== Macaca mulatta PNPO (Pyridoxine-5'-phosphate oxidase) ==

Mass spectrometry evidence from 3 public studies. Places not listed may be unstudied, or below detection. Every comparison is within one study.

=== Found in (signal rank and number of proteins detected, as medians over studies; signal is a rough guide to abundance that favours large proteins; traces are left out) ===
liver; #820 of 4900 (1 study)
hypothalamus; #1100 of 6100 (1 study)
hippocampus; #1100 of 5800 (1 study)
kidney; #1200 of 5900 (1 study)
primary visual cortex; #570 of 1200 (1 study)
supramarginal gyrus; #1300 of 6200 (1 study)
pituitary gland; #1500 of 7200 (1 study)
entorhinal cortex; #680 of 1300 (1 study)
adrenal gland; #1600 of 7100 (1 study)
superior temporal gyrus; #1500 of 6000 (1 study)
frontal pole; #1700 of 6000 (1 study)
skeletal muscle; #980 of 2000 (1 study)
dorsolateral prefrontal cortex; #730 of 1100 (1 study)
duodenum; #1800 of 5900 (1 study)
stomach; #1900 of 6600 (1 study)
pancreas; #1900 of 5300 (1 study)
cecum; #2200 of 6500 (1 study)
skin of back; #2100 of 5300 (1 study)
fallopian tube; #2300 of 6400 (1 study)
thyroid gland; #2100 of 5000 (1 study)
ileocecum; #2300 of 5300 (1 study)
ovary; #2100 of 4400 (1 study)
spleen; #2500 of 6400 (1 study)
aortic arch; #2200 of 4800 (1 study)
facial skin; #1900 of 3400 (1 study)
lung; #2900 of 6200 (1 study)
uterus; #2700 of 4800 (1 study)
carotid artery; #2700 of 4500 (1 study)
thymus; #3700 of 6800 (1 study)

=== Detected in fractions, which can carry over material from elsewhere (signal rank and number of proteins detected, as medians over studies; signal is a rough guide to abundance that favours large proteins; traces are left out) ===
prefrontal cortex, heat-stable fraction; #300 of 1200 (1 study)